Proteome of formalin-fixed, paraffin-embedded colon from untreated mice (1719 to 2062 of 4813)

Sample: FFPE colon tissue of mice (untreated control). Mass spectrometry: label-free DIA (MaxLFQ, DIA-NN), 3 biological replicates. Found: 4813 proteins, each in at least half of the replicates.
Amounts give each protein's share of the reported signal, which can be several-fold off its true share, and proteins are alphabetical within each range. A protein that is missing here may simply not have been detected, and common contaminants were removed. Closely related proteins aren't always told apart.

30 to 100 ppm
gene,protein id
Abcd3,P55096
Abi1,Q8CBW3
Abi3bp,Q59IW6
Ablim1,Q8K4G5
Acaa1a,Q921H8
Acad11,Q80XL6
Acap2,Q6ZQK5
Acp6,Q8BP40
Acsl3,Q9CZW4
Acsl5,Q8JZR0
Ado,Q6PDY2
Adrm1,Q9JKV1
Aebp1,Q640N1
Ago2,Q8CJG0
Agrn,A2ASQ1
Aimp1,P31230
Akap12,Q9WTQ5
Alox5ap,P30355
Ampd3,O08739
Anks4b,Q8K3X6
Aoc1,Q8JZQ5
Ap2s1,P62743
Apobec2,Q9WV35
Apoe,P08226
Aqp4,P55088
Arfgap2,Q99K28
Arhgap17,Q3UIA2
Arhgef16,Q3U5C8
Armc10,Q9D0L7
Asah1,Q9WV54
Atad3a,Q925I1
Atl2,Q6PA06
Bag2,Q91YN9
Bag6,Q9Z1R2
Basp1,Q91XV3
BC100530,Q497J0
Brk1,Q91VR8
Btf3,Q64152
Ca4,Q64444
Ca9,Q8VHB5
Cab39,Q06138
Cad,B2RQC6
Camk2g,Q923T9
Carnmt1,Q80UY1
Cars1,Q9ER72
Casq1,O09165
Casq2,O09161
Cbfb,Q08024
Cbs,Q91WT9
Cd34,Q64314
Cdh13,Q9WTR5
Cdhr2,E9Q7P9
Celf1,P28659
Ces1f,Q91WU0
Cgref1,Q8R1U2
Chl1,P70232
Chmp2b,Q8BJF9
Clic6,Q8BHB9
Clmn,Q8C5W0
Cnn3,Q9DAW9
Coasy,Q9DBL7
Cog5,Q8C0L8
Col6a4,A2AX52
Commd2,Q8BXC6
Cops8,Q8VBV7
Copz1,P61924
Coq9,Q8K1Z0
Coro7,Q9D2V7
Cpped1,Q8BFS6
Cpt1b,Q924X2
Csrp3,P50462
Cul3,Q9JLV5
Cxadr,P97792
Cyp3a13,Q64464
Dctn3,Q9Z0Y1
Ddx19a,Q61655
Dhfr,P00375
Dhrs7b,Q99J47
Diaph1,O08808
Dnajb1,Q9QYJ3
Dnajc3,Q91YW3
Dock7,Q8R1A4
Dpm1,O70152
Dpp4,P28843
Drg2,Q9QXB9
Dtna,Q9D2N4
Dusp3,Q9D7X3
Dut,Q9CQ43
Dync1li2,Q6PDL0
Dynlrb1,P62627
Ecm1,Q61508
Eef2k,O08796
Eif1,P48024
Eif2a,Q8BJW6
Eif3k,Q9DBZ5
Eif4g2,Q62448
Eml1,Q05BC3
Eml4,Q3UMY5
Enah,Q03173
Eps8l2,Q99K30
Epx,P49290
Ermp1,Q3UVK0
Erp29,P57759
Etf1,Q8BWY3
Fam98c,E9PYD1
Filip1l,Q6P6L0
Fkbp9,Q9Z247
Flot1,O08917
Flot2,Q60634
Fscn1,Q61553
Fubp3,Q3TIX6
Gak,Q99KY4
Galm,Q8K157
Gatd1,Q8BFQ8
Gcdh,Q60759
Get3,O54984
Gfm1,Q8K0D5
Ggt5,Q9Z2A9
Glipr2,Q9CYL5
Glyr1,Q922P9
Gmppa,Q922H4
Gmpr,Q9DCZ1
Golga4,Q91VW5
Gstm5,P48774
Gstt2,Q61133
Gstz1,Q9WVL0
Gtpbp4,Q99ME9
H2-Ab1,P01921
H6pd,Q8CFX1
Hcfc1,Q61191
Hcls1,P49710
Hdgfl2,Q3UMU9
Hdhd3,Q9CYW4
Heph,Q9Z0Z4
Hgs,Q99LI8
Hibadh,Q99L13
Hmga1,P17095
Hmgn5,Q9JL35
Hnrnpdl,Q9Z130
Hnrnph3,D3Z3N4
Hoxb13,P70321
Hpcal1,P62748
Hs1bp3,Q3TC93
Hsd17b11,Q9EQ06
Hspa4l,P48722
Huwe1,Q7TMY8
Idi1,P58044
Ighg2b,P01867
Igkv6-17,P01633
Ilf2,Q9CXY6
Ilf3,Q9Z1X4
Irf3,P70671
Islr,Q6GU68
Itih5,Q8BJD1
Jchain,P01592
Kctd12,Q6WVG3
Keap1,Q9Z2X8
Klc4,Q9DBS5
Klf5,Q9Z0Z7
Kng1,O08677
L1cam,P11627
Larp1,Q6ZQ58
Lclat1,Q3UN02
Lnpk,Q7TQ95
Lrrfip2,Q91WK0
Lyrm4,Q8K215
Macrod1,Q922B1
Man1a1,P45700
Manf,Q9CXI5
Map2k3,O09110
Mapre3,Q6PER3
Mars1,Q68FL6
Mccc2,Q3ULD5
Mcm5,P49718
Mcm6,P97311
Me1,P06801
Mia3,Q8BI84
Micu2,Q8CD10
Mien1,Q9CQ86
Mmaa,Q8C7H1
Mob1b/Mob1a,Q8BPB0
Mptx1,Q8R1M8
Mrc1,Q61830
Mrpl12,Q9DB15
Mrpl14,Q9D1I6
Mrpl17,Q9D8P4
Mrpl18,Q9CQL5
Mrpl37,Q921S7
Mrps27,Q8BK72
Mrps34,Q9JIK9
Mtap,Q9CQ65
Mthfd1l,Q3V3R1
Mtrex,Q9CZU3
Mug1,P28665
Myo1e,E9Q634
Myoz3,Q8R4E4
Mzb1,Q9D8I1
Naa50,Q6PGB6
Nat2,P50295
Ncln,Q8VCM8
Ndufa12,Q7TMF3
Nek7,Q9ES74
Nenf,Q9CQ45
Neu1,O35657
Nfs1,Q9Z1J3
Nif3l1,Q9EQ80
Nit2,Q9JHW2
Npepl1,Q6NSR8
Nqo2,Q9JI75
Nudt16,Q6P3D0
Nudt3,Q9JI46
Numb,Q9QZS3
Nup155,Q99P88
Nup160,Q9Z0W3
Oas1a,P11928
Ociad1,Q9CRD0
Oplah,Q8K010
Pabpn1,Q8CCS6
Pcna,P17918
Pdcd6,P12815
Pdk2,Q9JK42
Pdk3,Q922H2
Pfas,Q5SUR0
Pfdn1,Q9CWM4
Pfdn6,Q03958
Pfkfb2,P70265
Pi4ka,E9Q3L2
Pitrm1,Q8K411
Pkp1,P97350
Pkp2,Q9CQ73
Plbd2,Q3TCN2
Plekha5,E9Q6H8
Plg,P20918
Plgrkt,Q9D3P8
Plin3,Q9DBG5
Pnn,O35691
Pnpo,Q91XF0
Polr2b,Q8CFI7
Polr2e,Q80UW8
Ppat,Q8CIH9
Ppp2r2a,Q6P1F6
Preb,Q9WUQ2
Prkag1,O54950
Prkca,P20444
Prorsd1,Q9D820
Prps1,Q9D7G0
Prpsap2,Q8R574
Prrc2c,Q3TLH4
Psmb2,Q9R1P3
Psmb8,P28063
Psme3,P61290
Pspc1,Q8R326
Ptcd3,Q14C51
Pum1,Q80U78
Pycr2,Q922Q4
Rab1b,Q9D1G1
Rab27a,Q9ERI2
Rab32,Q9CZE3
Rangap1,P46061
Rbbp9,O88851
Rcn2,Q8BP92
Rnf114,Q9ET26
Rock2,P70336
Rpl13a,P19253
Rtn3,Q9ES97
Ruvbl1,P60122
Ryr1,E9PZQ0
S100a11,P50543
Safb,D3YXK2
Scg5,P12961
Scrib,Q80U72
Sec11a,Q9R0P6
Serpina1e,Q00898
Sf3a1,Q8K4Z5
Sf3a2,Q62203
Sf3a3,Q9D554
Sgce,O70258
Sgpl1,Q8R0X7
Sh3bgrl2,Q8BG73
Sirt2,Q8VDQ8
Slc12a7,Q9WVL3
Slc25a13,Q9QXX4
Slc29a1,Q9JIM1
Slc2a1,P17809
Slc37a2,Q9WU81
Smarca5,Q91ZW3
Smarcd2,Q99JR8
Smarce1,O54941
Smc3,Q9CW03
Snrpn,P63163
Snx1,Q9WV80
Snx27,Q3UHD6
Snx5,Q9D8U8
Srsf5,O35326
Srsf9,Q9D0B0
St13,Q99L47
Stat1,P42225
Stat3,P42227
Stxbp1,O08599
Surf1,P09925
Swap70,Q6A028
Synpo,Q8CC35
Sypl1,O09117
Tap2,P36371
Tapbp,Q9R233
Tbcd,Q8BYA0
Tcof1,O08784
Thnsl2,Q80W22
Thop1,Q8C1A5
Thumpd1,Q99J36
Tial1,P70318
Timm13,P62075
Timm44,O35857
Tjp3,Q9QXY1
Tmed9,Q99KF1
Tmem43,Q9DBS1
Tmod4,Q9JLH8
Tns3,Q5SSZ5
Tollip,Q9QZ06
Tom1l2,Q5SRX1
Tomm34,Q9CYG7
Tpd52,Q62393
Trdn,E9Q9K5
Trim16,Q99PP9
Trip10,Q8CJ53
Trir,Q9D735
Ttc39a,A2ACP1
Ubfd1,Q78JW9
Ubr4,A2AN08
Uchl5,Q9WUP7
Ufd1,P70362
Unc45a,Q99KD5
Usp14,Q9JMA1
Usp7,Q6A4J8
Usp9x,P70398
Vmac,Q8BP01
Vps26b,Q8C0E2
Vps4b,P46467
Vsig10,D3YX43
Vti1b,O88384
Wbp2,P97765
Xpo7,Q9EPK7
Xrn2,Q9DBR1
Yes1,Q04736